## Proteome of cultured human CYLD cutaneous syndrome keratinocytes carrying a non-targeting shRNA [1-271 of 3797]

Primary keratinocytes were isolated from people with CYLD cutaneous syndrome, an inherited disorder in which loss of the deubiquitinase CYLD leads to many tumours of skin appendages. The cells were grown in keratinocyte growth medium and transduced with a lentiviral non-targeting shRNA, serving as controls in an insulin receptor knockdown study. Whole-cell lysates were analysed by label-free DIA mass spectrometry.

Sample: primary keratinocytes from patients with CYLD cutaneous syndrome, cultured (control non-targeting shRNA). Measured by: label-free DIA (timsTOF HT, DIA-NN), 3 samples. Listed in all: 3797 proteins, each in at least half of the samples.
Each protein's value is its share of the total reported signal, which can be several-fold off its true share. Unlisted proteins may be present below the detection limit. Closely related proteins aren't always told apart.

| rank | gene | accession | name | amount (%) | found in |
| --- | --- | --- | --- | --- | --- |
| 1 | KRT5 | P13647 | Keratin, type II cytoskeletal 5 | 3.6 | 3/3 |
| 2 | KRT17 | Q04695 | Keratin, type I cytoskeletal 17 | 2.5 | 3/3 |
| 3 | VIM | P08670 | Vimentin | 2.2 | 3/3 |
| 4 | KRT6B | P04259 | Keratin, type II cytoskeletal 6B | 1.9 | 3/3 |
| 5 | ACTB/ACTG1 | P60709 | Actin, cytoplasmic 1 | 1.7 | 3/3 |
| 6 | GAPDH | P04406 | Glyceraldehyde-3-phosphate dehydrogenase | 1.6 | 3/3 |
| 7 | KRT8 | P05787 | Keratin, type II cytoskeletal 8 | 1.5 | 3/3 |
| 8 | H2AC21 | Q8IUE6 | Histone H2A type 2-B | 1.4 | 3/3 |
| 9 | H2BC5 | P58876 | Histone H2B type 1-D | 1.4 | 3/3 |
| 10 | PKM | P14618 | Pyruvate kinase PKM | 1.1 | 3/3 |
| 11 | KRT7 | P08729 | Keratin, type II cytoskeletal 7 | 0.98 | 3/3 |
| 12 | H3-3A | P84243 | Histone H3.3 | 0.96 | 3/3 |
| 13 | KRT14 | P02533 | Keratin, type I cytoskeletal 14 | 0.86 | 3/3 |
| 14 | H4C1 | P62805 | Histone H4 | 0.76 | 3/3 |
| 15 | CTSB | P07858 | Cathepsin B | 0.76 | 3/3 |
| 16 | MYH9 | P35579 | Myosin-9 | 0.69 | 3/3 |
| 17 | TAGLN | Q01995 | Transgelin | 0.64 | 3/3 |
| 18 | KRT2 | P35908 | Keratin, type II cytoskeletal 2 epidermal | 0.61 | 3/3 |
| 19 | FLNA | P21333 | Filamin-A | 0.58 | 3/3 |
| 20 | ACTN1 | P12814 | Alpha-actinin-1 | 0.58 | 3/3 |
| 21 | KRT6A | P02538 | Keratin, type II cytoskeletal 6A | 0.56 | 3/3 |
| 22 | ANXA2 | P07355 | Annexin A2 | 0.56 | 3/3 |
| 23 | TUBA1C | Q9BQE3 | Tubulin alpha-1C chain | 0.54 | 3/3 |
| 24 | ENO1 | P06733 | Alpha-enolase | 0.54 | 3/3 |
| 25 | CALD1 | Q05682 | Caldesmon | 0.52 | 3/3 |
| 26 | TUBB | P07437 | Tubulin beta chain | 0.45 | 3/3 |
| 27 | HSPB1 | P04792 | Heat shock protein beta-1 | 0.44 | 3/3 |
| 28 | EEF1A1 | P68104 | Elongation factor 1-alpha 1 | 0.41 | 3/3 |
| 29 | TUBA4A | P68366 | Tubulin alpha-4A chain | 0.41 | 3/3 |
| 30 | TUBB6 | Q9BUF5 | Tubulin beta-6 chain | 0.41 | 3/3 |
| 31 | CFL1 | P23528 | Cofilin-1 | 0.4 | 3/3 |
| 32 | HNRNPA1 | P09651 | Heterogeneous nuclear ribonucleoprotein A1 | 0.36 | 3/3 |
| 33 | KRT10 | P13645 | Keratin, type I cytoskeletal 10 | 0.36 | 3/3 |
| 34 | PPIA | P62937 | Peptidyl-prolyl cis-trans isomerase A | 0.34 | 3/3 |
| 35 | ACTN4 | O43707 | Alpha-actinin-4 | 0.32 | 3/3 |
| 36 | TPM1 | P09493 | Tropomyosin alpha-1 chain | 0.32 | 3/3 |
| 37 | MSN | P26038 | Moesin | 0.3 | 3/3 |
| 38 | SFN | P31947 | 14-3-3 protein sigma | 0.28 | 3/3 |
| 39 | PDIA3 | P30101 | Protein disulfide-isomerase A3 | 0.28 | 3/3 |
| 40 | PFN1 | P07737 | Profilin-1 | 0.28 | 3/3 |
| 41 | EEF2 | P13639 | Elongation factor 2 | 0.27 | 3/3 |
| 42 | YWHAZ | P63104 | 14-3-3 protein zeta/delta | 0.25 | 3/3 |
| 43 | KRT1 | P04264 | Keratin, type II cytoskeletal 1 | 0.25 | 3/3 |
| 44 | HSPA8 | P11142 | Heat shock cognate 71 kDa protein | 0.24 | 3/3 |
| 45 | H2AC4/H2AC25 | P04908 | Histone H2A type 1-B/E | 0.24 | 3/3 |
| 46 | RPS8 | P62241 | Small ribosomal subunit protein eS8 | 0.24 | 3/3 |
| 47 | H1-4 | P10412 | Histone H1.4 | 0.23 | 3/3 |
| 48 | RPL31 | P62899 | Large ribosomal subunit protein eL31 | 0.23 | 3/3 |
| 49 | H1-5 | P16401 | Histone H1.5 | 0.23 | 3/3 |
| 50 | P4HB | P07237 | Protein disulfide-isomerase | 0.23 | 3/3 |
| 51 | RPS11 | P62280 | Small ribosomal subunit protein uS17 | 0.23 | 3/3 |
| 52 | SERPINH1 | P50454 | Serpin H1 | 0.23 | 3/3 |
| 53 | RPS27A | P62979 | Ubiquitin-ribosomal protein eS31 fusion protein | 0.23 | 3/3 |
| 54 | HNRNPC | P07910 | Heterogeneous nuclear ribonucleoproteins C1/C2 | 0.22 | 3/3 |
| 55 | RPL3 | P39023 | Large ribosomal subunit protein uL3 | 0.22 | 3/3 |
| 56 | TPI1 | P60174 | Triosephosphate isomerase | 0.22 | 3/3 |
| 57 | ATP5F1A | P25705 | ATP synthase F(1) complex subunit alpha, mitochondrial | 0.22 | 3/3 |
| 58 | HSP90AA1 | P07900 | Heat shock protein HSP 90-alpha | 0.21 | 3/3 |
| 59 | ALDOA | P04075 | Fructose-bisphosphate aldolase A | 0.21 | 3/3 |
| 60 | KRT75 | O95678 | Keratin, type II cytoskeletal 75 | 0.21 | 3/3 |
| 61 | HNRNPA2B1 | P22626 | Heterogeneous nuclear ribonucleoproteins A2/B1 | 0.21 | 3/3 |
| 62 | TKT | P29401 | Transketolase | 0.21 | 3/3 |
| 63 | TPM3 | P06753 | Tropomyosin alpha-3 chain | 0.21 | 3/3 |
| 64 | HSP90B1 | P14625 | Endoplasmin | 0.21 | 3/3 |
| 65 | AHNAK | Q09666 | Neuroblast differentiation-associated protein AHNAK | 0.21 | 3/3 |
| 66 | SLC25A3 | Q00325 | Solute carrier family 25 member 3 | 0.2 | 3/3 |
| 67 | LDHB | P07195 | L-lactate dehydrogenase B chain | 0.2 | 3/3 |
| 68 | TPM4 | P67936 | Tropomyosin alpha-4 chain | 0.2 | 3/3 |
| 69 | GSTP1 | P09211 | Glutathione S-transferase P | 0.2 | 3/3 |
| 70 | PRDX1 | Q06830 | Peroxiredoxin-1 | 0.2 | 3/3 |
| 71 | CTSD | P07339 | Cathepsin D | 0.19 | 3/3 |
| 72 | PGAM1 | P18669 | Phosphoglycerate mutase 1 | 0.19 | 3/3 |
| 73 | MYO1C | O00159 | Unconventional myosin-Ic | 0.19 | 3/3 |
| 74 | KRT85 | P78386 | Keratin, type II cuticular Hb5 | 0.19 | 2/3 |
| 75 | HSPA5 | P11021 | Endoplasmic reticulum chaperone BiP | 0.19 | 3/3 |
| 76 | MYL12B/MYL12A | O14950 | Myosin regulatory light chain 12B | 0.19 | 3/3 |
| 77 | LDHA | P00338 | L-lactate dehydrogenase A chain | 0.19 | 3/3 |
| 78 | CALR | P27797 | Calreticulin | 0.19 | 3/3 |
| 79 | RPL13 | P26373 | Large ribosomal subunit protein eL13 | 0.18 | 3/3 |
| 80 | KRT18 | P05783 | Keratin, type I cytoskeletal 18 | 0.18 | 3/3 |
| 81 | MYL6 | P60660 | Myosin light polypeptide 6 | 0.18 | 3/3 |
| 82 | ALDH1A3 | P47895 | Retinaldehyde dehydrogenase 3 | 0.18 | 3/3 |
| 83 | RPL6 | Q02878 | Large ribosomal subunit protein eL6 | 0.18 | 3/3 |
| 84 | TUBB4A | P04350 | Tubulin beta-4A chain | 0.18 | 3/3 |
| 85 | LMNA | P02545 | Prelamin-A/C | 0.17 | 3/3 |
| 86 | EIF4A1 | P60842 | Eukaryotic initiation factor 4A-I | 0.17 | 3/3 |
| 87 | H1-1 | Q02539 | Histone H1.1 | 0.17 | 3/3 |
| 88 | YWHAG | P61981 | 14-3-3 protein gamma | 0.17 | 3/3 |
| 89 | RPL32 | P62910 | Large ribosomal subunit protein eL32 | 0.17 | 3/3 |
| 90 | YWHAE | P62258 | 14-3-3 protein epsilon | 0.17 | 3/3 |
| 91 | TPM2 | P07951 | Tropomyosin beta chain | 0.16 | 3/3 |
| 92 | RPS29 | P62273 | Small ribosomal subunit protein uS14 | 0.16 | 3/3 |
| 93 | FLNB | O75369 | Filamin-B | 0.16 | 3/3 |
| 94 | RPS9 | P46781 | Small ribosomal subunit protein uS4 | 0.16 | 3/3 |
| 95 | RPL8 | P62917 | Large ribosomal subunit protein uL2 | 0.16 | 3/3 |
| 96 | CAP1 | Q01518 | Adenylyl cyclase-associated protein 1 | 0.16 | 3/3 |
| 97 | RPS4X | P62701 | Small ribosomal subunit protein eS4, X isoform | 0.16 | 3/3 |
| 98 | GSN | P06396 | Gelsolin | 0.16 | 3/3 |
| 99 | RPL22 | P35268 | Large ribosomal subunit protein eL22 | 0.16 | 3/3 |
| 100 | HSP90AB1 | P08238 | Heat shock protein HSP 90-beta | 0.16 | 3/3 |
| 101 | TRAP1 | Q12931 | Heat shock protein 75 kDa, mitochondrial | 0.15 | 3/3 |
| 102 | SLC25A5 | P05141 | ADP/ATP translocase 2 | 0.15 | 3/3 |
| 103 | RPL4 | P36578 | Large ribosomal subunit protein uL4 | 0.15 | 3/3 |
| 104 | RPS2 | P15880 | Small ribosomal subunit protein uS5 | 0.15 | 3/3 |
| 105 | LCP1 | P13796 | Plastin-2 | 0.15 | 3/3 |
| 106 | VCP | P55072 | Transitional endoplasmic reticulum ATPase | 0.15 | 3/3 |
| 107 | RPL9 | P32969 | Large ribosomal subunit protein uL6 | 0.15 | 3/3 |
| 108 | RPS20 | P60866 | Small ribosomal subunit protein uS10 | 0.14 | 3/3 |
| 109 | RPL15 | P61313 | Large ribosomal subunit protein eL15 | 0.14 | 3/3 |
| 110 | MYLK | Q15746 | Myosin light chain kinase, smooth muscle | 0.14 | 3/3 |
| 111 | PGK1 | P00558 | Phosphoglycerate kinase 1 | 0.14 | 3/3 |
| 112 | NME2 | P22392 | Nucleoside diphosphate kinase B | 0.14 | 3/3 |
| 113 | P4HA2 | O15460 | Prolyl 4-hydroxylase subunit alpha-2 | 0.14 | 3/3 |
| 114 | HNRNPM | P52272 | Heterogeneous nuclear ribonucleoprotein M | 0.14 | 3/3 |
| 115 | RPL27A | P46776 | Large ribosomal subunit protein uL15 | 0.14 | 3/3 |
| 116 | RPL21 | P46778 | Large ribosomal subunit protein eL21 | 0.13 | 3/3 |
| 117 | RAN | P62826 | GTP-binding nuclear protein Ran | 0.13 | 3/3 |
| 118 | ADH5 | P11766 | Alcohol dehydrogenase class-3 | 0.13 | 3/3 |
| 119 | RPL10 | P27635 | Large ribosomal subunit protein uL16 | 0.13 | 3/3 |
| 120 | FSCN1 | Q16658 | Fascin | 0.13 | 3/3 |
| 121 | RPS14 | P62263 | Small ribosomal subunit protein uS11 | 0.13 | 3/3 |
| 122 | LGALS1 | P09382 | Galectin-1 | 0.13 | 3/3 |
| 123 | RPL10A | P62906 | Large ribosomal subunit protein uL1 | 0.13 | 3/3 |
| 124 | MACROH2A1 | O75367 | Core histone macro-H2A.1 | 0.13 | 3/3 |
| 125 | RPS23 | P62266 | Small ribosomal subunit protein uS12 | 0.13 | 3/3 |
| 126 | RPS6 | P62753 | Small ribosomal subunit protein eS6 | 0.13 | 3/3 |
| 127 | PPIB | P23284 | Peptidyl-prolyl cis-trans isomerase B | 0.12 | 3/3 |
| 128 | PFKFB2 | O60825 | 6-phosphofructo-2-kinase/fructose-2,6-bisphosphatase 2 | 0.12 | 3/3 |
| 129 | YWHAH | Q04917 | 14-3-3 protein eta | 0.12 | 3/3 |
| 130 | ANXA3 | P12429 | Annexin A3 | 0.12 | 3/3 |
| 131 | RPS18 | P62269 | Small ribosomal subunit protein uS13 | 0.12 | 3/3 |
| 132 | RPS16 | P62249 | Small ribosomal subunit protein uS9 | 0.12 | 3/3 |
| 133 | KRT16 | P08779 | Keratin, type I cytoskeletal 16 | 0.12 | 3/3 |
| 134 | MYL9 | P24844 | Myosin regulatory light polypeptide 9 | 0.12 | 3/3 |
| 135 | CLTC | Q00610 | Clathrin heavy chain 1 | 0.12 | 3/3 |
| 136 | ABCB6 | Q9NP58 | ATP-binding cassette sub-family B member 6 | 0.12 | 3/3 |
| 137 | CAVIN1 | Q6NZI2 | Caveolae-associated protein 1 | 0.12 | 3/3 |
| 138 | STOM | P27105 | Stomatin | 0.12 | 3/3 |
| 139 | GOT2 | P00505 | Aspartate aminotransferase, mitochondrial | 0.12 | 3/3 |
| 140 | PALLD | Q8WX93 | Palladin | 0.12 | 3/3 |
| 141 | RPL29 | P47914 | Large ribosomal subunit protein eL29 | 0.11 | 3/3 |
| 142 | RPL7A | P62424 | Large ribosomal subunit protein eL8 | 0.11 | 3/3 |
| 143 | CAV1 | Q03135 | Caveolin-1 | 0.11 | 3/3 |
| 144 | RPL5 | P46777 | Large ribosomal subunit protein uL18 | 0.11 | 3/3 |
| 145 | RPS17 | P08708 | Small ribosomal subunit protein eS17 | 0.11 | 3/3 |
| 146 | RPL7 | P18124 | Large ribosomal subunit protein uL30 | 0.11 | 3/3 |
| 147 | WDR1 | O75083 | WD repeat-containing protein 1 | 0.11 | 3/3 |
| 148 | HNRNPU | Q00839 | Heterogeneous nuclear ribonucleoprotein U | 0.11 | 3/3 |
| 149 | RPL12 | P30050 | Large ribosomal subunit protein uL11 | 0.11 | 3/3 |
| 150 | PDLIM5 | Q96HC4 | PDZ and LIM domain protein 5 | 0.11 | 3/3 |
| 151 | RPS3A | P61247 | Small ribosomal subunit protein eS1 | 0.11 | 3/3 |
| 152 | EEF1G | P26641 | Elongation factor 1-gamma | 0.11 | 3/3 |
| 153 | RPL23 | P62829 | Large ribosomal subunit protein uL14 | 0.11 | 3/3 |
| 154 | RPL26 | P61254 | Large ribosomal subunit protein uL24 | 0.11 | 3/3 |
| 155 | RPL35 | P42766 | Large ribosomal subunit protein uL29 | 0.11 | 3/3 |
| 156 | ANXA5 | P08758 | Annexin A5 | 0.1 | 3/3 |
| 157 | EZR | P15311 | Ezrin | 0.1 | 3/3 |
| 158 | VCL | P18206 | Vinculin | 0.1 | 3/3 |
| 159 | RPS25 | P62851 | Small ribosomal subunit protein eS25 | 0.098 | 3/3 |
| 160 | HSPA1L | P34931 | Heat shock 70 kDa protein 1-like | 0.098 | 3/3 |
| 161 | HSPA9 | P38646 | Stress-70 protein, mitochondrial | 0.097 | 3/3 |
| 162 | SRSF3 | P84103 | Serine/arginine-rich splicing factor 3 | 0.097 | 3/3 |
| 163 | SOD2 | P04179 | Superoxide dismutase [Mn], mitochondrial | 0.097 | 3/3 |
| 164 | TAGLN2 | P37802 | Transgelin-2 | 0.096 | 3/3 |
| 165 | EIF5A | P63241 | Eukaryotic translation initiation factor 5A-1 | 0.096 | 3/3 |
| 166 | PLEC | Q15149 | Plectin | 0.096 | 3/3 |
| 167 | CTTN | Q14247 | Src substrate cortactin | 0.096 | 3/3 |
| 168 | ATP5F1B | P06576 | ATP synthase F(1) complex subunit beta, mitochondrial | 0.095 | 3/3 |
| 169 | H2BC11 | P06899 | Histone H2B type 1-J | 0.095 | 3/3 |
| 170 | PPL | O60437 | Periplakin | 0.095 | 3/3 |
| 171 | RPL11 | P62913 | Large ribosomal subunit protein uL5 | 0.094 | 3/3 |
| 172 | RPL18 | Q07020 | Large ribosomal subunit protein eL18 | 0.094 | 3/3 |
| 173 | TUBB3 | Q13509 | Tubulin beta-3 chain | 0.093 | 3/3 |
| 174 | PTBP1 | P26599 | Polypyrimidine tract-binding protein 1 | 0.092 | 3/3 |
| 175 | RPL35A | P18077 | Large ribosomal subunit protein eL33 | 0.092 | 3/3 |
| 176 | SRSF6 | Q13247 | Serine/arginine-rich splicing factor 6 | 0.092 | 3/3 |
| 177 | RPL27 | P61353 | Large ribosomal subunit protein eL27 | 0.092 | 3/3 |
| 178 | MVP | Q14764 | Major vault protein | 0.091 | 3/3 |
| 179 | RPL17 | P18621 | Large ribosomal subunit protein uL22 | 0.091 | 3/3 |
| 180 | CNN2 | Q99439 | Calponin-2 | 0.091 | 3/3 |
| 181 | HSPD1 | P10809 | 60 kDa heat shock protein, mitochondrial | 0.09 | 3/3 |
| 182 | RPS7 | P62081 | Small ribosomal subunit protein eS7 | 0.089 | 3/3 |
| 183 | TXN | P10599 | Thioredoxin | 0.089 | 3/3 |
| 184 | TRIM29 | Q14134 | Tripartite motif-containing protein 29 | 0.088 | 3/3 |
| 185 | RPS26 | P62854 | Small ribosomal subunit protein eS26 | 0.086 | 3/3 |
| 186 | SLC7A5 | Q01650 | Large neutral amino acids transporter small subunit 1 | 0.086 | 3/3 |
| 187 | PDIA4 | P13667 | Protein disulfide-isomerase A4 | 0.086 | 3/3 |
| 188 | SEPTIN9 | Q9UHD8 | Septin-9 | 0.085 | 3/3 |
| 189 | RPS19 | P39019 | Small ribosomal subunit protein eS19 | 0.085 | 3/3 |
| 190 | DSTN | P60981 | Destrin | 0.085 | 3/3 |
| 191 | CAPZA1 | P52907 | F-actin-capping protein subunit alpha-1 | 0.085 | 3/3 |
| 192 | RTN4 | Q9NQC3 | Reticulon-4 | 0.084 | 3/3 |
| 193 | RHOC | P08134 | Rho-related GTP-binding protein RhoC | 0.084 | 3/3 |
| 194 | PDIA6 | Q15084 | Protein disulfide-isomerase A6 | 0.084 | 3/3 |
| 195 | CAPN1 | P07384 | Calpain-1 catalytic subunit | 0.083 | 3/3 |
| 196 | RPS15A | P62244 | Small ribosomal subunit protein uS8 | 0.082 | 3/3 |
| 197 | EIF4A3 | P38919 | Eukaryotic initiation factor 4A-III | 0.081 | 3/3 |
| 198 | TUBB4B | P68371 | Tubulin beta-4B chain | 0.081 | 3/3 |
| 199 | KRT9 | P35527 | Keratin, type I cytoskeletal 9 | 0.081 | 3/3 |
| 200 | ALDH1A1 | P00352 | Aldehyde dehydrogenase 1A1 | 0.08 | 3/3 |
| 201 | GANAB | Q14697 | Neutral alpha-glucosidase AB | 0.08 | 3/3 |
| 202 | RPL34 | P49207 | Large ribosomal subunit protein eL34 | 0.079 | 3/3 |
| 203 | SNRPD2 | P62316 | Small nuclear ribonucleoprotein Sm D2 | 0.079 | 3/3 |
| 204 | PRDX2 | P32119 | Peroxiredoxin-2 | 0.079 | 3/3 |
| 205 | VDAC2 | P45880 | Non-selective voltage-gated ion channel VDAC2 | 0.078 | 3/3 |
| 206 | PEBP1 | P30086 | Phosphatidylethanolamine-binding protein 1 | 0.078 | 3/3 |
| 207 | PYGB | P11216 | Glycogen phosphorylase, brain form | 0.077 | 3/3 |
| 208 | NPM1 | P06748 | Nucleophosmin | 0.077 | 3/3 |
| 209 | LIMA1 | Q9UHB6 | LIM domain and actin-binding protein 1 | 0.076 | 3/3 |
| 210 | CANX | P27824 | Calnexin | 0.076 | 3/3 |
| 211 | TXNDC17 | Q9BRA2 | Thioredoxin domain-containing protein 17 | 0.076 | 3/3 |
| 212 | RPL24 | P83731 | Large ribosomal subunit protein eL24 | 0.074 | 3/3 |
| 213 | ALDH1B1 | P30837 | Aldehyde dehydrogenase X, mitochondrial | 0.074 | 3/3 |
| 214 | ANXA8 | P13928 | Annexin A8 | 0.074 | 3/3 |
| 215 | MDH1 | P40925 | Malate dehydrogenase, cytoplasmic | 0.074 | 3/3 |
| 216 | TLN1 | Q9Y490 | Talin-1 | 0.073 | 3/3 |
| 217 | HSPA1A/HSPA1B | P0DMV8 | Heat shock 70 kDa protein 1A | 0.072 | 3/3 |
| 218 | RDX | P35241 | Radixin | 0.072 | 3/3 |
| 219 | RPL19 | P84098 | Large ribosomal subunit protein eL19 | 0.072 | 3/3 |
| 220 | HMGB1 | P09429 | High mobility group protein B1 | 0.072 | 3/3 |
| 221 | RACK1 | P63244 | Small ribosomal subunit protein RACK1 | 0.072 | 3/3 |
| 222 | TES | Q9UGI8 | Testin | 0.072 | 3/3 |
| 223 | RPL28 | P46779 | Large ribosomal subunit protein eL28 | 0.071 | 3/3 |
| 224 | RPS13 | P62277 | Small ribosomal subunit protein uS15 | 0.071 | 3/3 |
| 225 | RPL38 | P63173 | Large ribosomal subunit protein eL38 | 0.071 | 3/3 |
| 226 | YWHAQ | P27348 | 14-3-3 protein theta | 0.071 | 3/3 |
| 227 | MDH2 | P40926 | Malate dehydrogenase, mitochondrial | 0.071 | 3/3 |
| 228 | ACTR3 | P61158 | Actin-related protein 3 | 0.071 | 3/3 |
| 229 | HADHB | P55084 | Trifunctional enzyme subunit beta, mitochondrial | 0.07 | 3/3 |
| 230 | RPS3 | P23396 | Small ribosomal subunit protein uS3 | 0.07 | 3/3 |
| 231 | DDOST | P39656 | Dolichyl-diphosphooligosaccharide--protein glycosyltransferase 48 kDa subunit | 0.07 | 3/3 |
| 232 | RPL39/RPL39P5 | P62891 | Large ribosomal subunit protein eL39 | 0.07 | 3/3 |
| 233 | CSRP1 | P21291 | Cysteine and glycine-rich protein 1 | 0.069 | 3/3 |
| 234 | RPL13A | P40429 | Large ribosomal subunit protein uL13 | 0.069 | 3/3 |
| 235 | ANXA6 | P08133 | Annexin A6 | 0.069 | 3/3 |
| 236 | ARPC2 | O15144 | Actin-related protein 2/3 complex subunit 2 | 0.069 | 3/3 |
| 237 | SFPQ | P23246 | Splicing factor, proline- and glutamine-rich | 0.069 | 3/3 |
| 238 | ANXA1 | P04083 | Annexin A1 | 0.068 | 3/3 |
| 239 | VAT1 | Q99536 | Synaptic vesicle membrane protein VAT-1 homolog | 0.068 | 3/3 |
| 240 | CSTF2 | P33240 | Cleavage stimulation factor subunit 2 | 0.067 | 3/3 |
| 241 | TUFM | P49411 | Elongation factor Tu, mitochondrial | 0.066 | 3/3 |
| 242 | AKR1D1 | P51857 | Aldo-keto reductase family 1 member D1 | 0.065 | 3/3 |
| 243 | CNN1 | P51911 | Calponin-1 | 0.064 | 3/3 |
| 244 | ITGA3 | P26006 | Integrin alpha-3 | 0.064 | 3/3 |
| 245 | PDLIM1 | O00151 | PDZ and LIM domain protein 1 | 0.064 | 3/3 |
| 246 | OAT | P04181 | Ornithine aminotransferase, mitochondrial | 0.064 | 3/3 |
| 247 | CBR1 | P16152 | Carbonyl reductase [NADPH] 1 | 0.064 | 3/3 |
| 248 | RPL18A | Q02543 | Large ribosomal subunit protein eL20 | 0.063 | 3/3 |
| 249 | ENAH | Q8N8S7 | Protein enabled homolog | 0.063 | 3/3 |
| 250 | COL17A1 | Q9UMD9 | Collagen alpha-1(XVII) chain | 0.063 | 3/3 |
| 251 | REEP5 | Q00765 | Receptor expression-enhancing protein 5 | 0.062 | 3/3 |
| 252 | UBA1 | P22314 | Ubiquitin-like modifier-activating enzyme 1 | 0.062 | 3/3 |
| 253 | VDAC1 | P21796 | Non-selective voltage-gated ion channel VDAC1 | 0.062 | 3/3 |
| 254 | GPI | P06744 | Glucose-6-phosphate isomerase | 0.061 | 3/3 |
| 255 | HNRNPH1 | P31943 | Heterogeneous nuclear ribonucleoprotein H | 0.061 | 3/3 |
| 256 | NCL | P19338 | Nucleolin | 0.06 | 3/3 |
| 257 | MAP4 | P27816 | Microtubule-associated protein 4 | 0.06 | 3/3 |
| 258 | ACTR1A | P61163 | Alpha-centractin | 0.06 | 3/3 |
| 259 | NONO | Q15233 | Non-POU domain-containing octamer-binding protein | 0.06 | 3/3 |
| 260 | SND1 | Q7KZF4 | Staphylococcal nuclease domain-containing protein 1 | 0.059 | 3/3 |
| 261 | H2AC11/H2AC12/H2AC14 | P0C0S8 | Histone H2A type 1 | 0.059 | 3/3 |
| 262 | IQGAP1 | P46940 | Ras GTPase-activating-like protein IQGAP1 | 0.059 | 3/3 |
| 263 | XRCC5 | P13010 | X-ray repair cross-complementing protein 5 | 0.059 | 3/3 |
| 264 | HSPA6 | P17066 | Heat shock 70 kDa protein 6 | 0.059 | 3/3 |
| 265 | RPL23A | P62750 | Large ribosomal subunit protein uL23 | 0.059 | 3/3 |
| 266 | EPPK1 | P58107 | Epiplakin | 0.059 | 3/3 |
| 267 | NNMT | P40261 | Nicotinamide N-methyltransferase | 0.059 | 3/3 |
| 268 | FASN | P49327 | Fatty acid synthase | 0.058 | 3/3 |
| 269 | RAB10 | P61026 | Ras-related protein Rab-10 | 0.058 | 3/3 |
| 270 | SSBP1 | Q04837 | Single-stranded DNA-binding protein, mitochondrial | 0.058 | 3/3 |
| 271 | RPL14 | P50914 | Large ribosomal subunit protein eL14 | 0.058 | 3/3 |

Basal and proliferative keratins such as KRT5, KRT17, KRT6B and KRT14 rank near the top, together with actin, histones and glycolytic enzymes. Vimentin, transgelin and caldesmon are also prominent, which fits cultured keratinocytes or tumour-derived cells but could also reflect some stromal cells in a primary culture.